== Urease subunit beta (ureB) in Yersinia pestis [P69990] ==

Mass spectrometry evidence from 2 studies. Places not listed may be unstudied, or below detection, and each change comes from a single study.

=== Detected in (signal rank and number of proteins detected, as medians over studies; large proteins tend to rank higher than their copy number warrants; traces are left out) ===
• cultured cells — #84 of 1600 (1 study)
• flea proventriculus (Yersinia pestis with Xenopsylla cheopis) — #280 of 1300 (1 study)

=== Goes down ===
• hdfR deletion vs wild type, grown at 37 °C — Yersinia pestis KIM10+ grown in LB broth at 37 °C to mid-exponential phase — 3.6x (n=5)